WBGene00018221 in Caenorhabditis elegans [F40A3.6]

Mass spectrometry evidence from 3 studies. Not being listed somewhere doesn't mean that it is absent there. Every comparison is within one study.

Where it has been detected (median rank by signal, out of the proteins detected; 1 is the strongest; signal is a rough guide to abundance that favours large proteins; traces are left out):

gravid adult — rank 1800 of 3400 (1 study)

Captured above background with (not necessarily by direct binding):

WAGO-3 IP in tagged strain vs N2 control IP — WAGO-3 immunoprecipitates from Caenorhabditis elegans — 2.5× (n=4)
UNC-45-miniTurbo proximity labelling vs UNC-45-FLAG negative control — streptavidin pull-downs from young adult Caenorhabditis elegans with transgenes expressed in body wall muscle — quantified only in UNC-45 miniTurbo (n=5)